== MGAL_10B077121, Thioredoxin domain-containing protein 12, Mytilus galloprovincialis ==

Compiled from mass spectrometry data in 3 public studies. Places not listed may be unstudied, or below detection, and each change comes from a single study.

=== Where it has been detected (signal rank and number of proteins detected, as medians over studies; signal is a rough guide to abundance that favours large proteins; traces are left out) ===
* hemocytes; #590 of 1100 (1 study)
* oocytes; #950 of 2700 (1 study)
* gill; #1300 of 3600 (1 study)